## LOC107888631, Aldose 1-epimerase in Gossypium hirsutum

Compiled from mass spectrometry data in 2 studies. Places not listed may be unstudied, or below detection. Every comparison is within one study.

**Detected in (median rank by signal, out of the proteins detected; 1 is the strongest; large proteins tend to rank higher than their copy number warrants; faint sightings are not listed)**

mature pollen: rank 280 of 4400 (1 study)
pollen: rank 140 of 810 (1 study)
leaf: rank 2000 of 3000 (1 study)
pollen, binucleate microspore stage: rank 3100 of 4500 (1 study)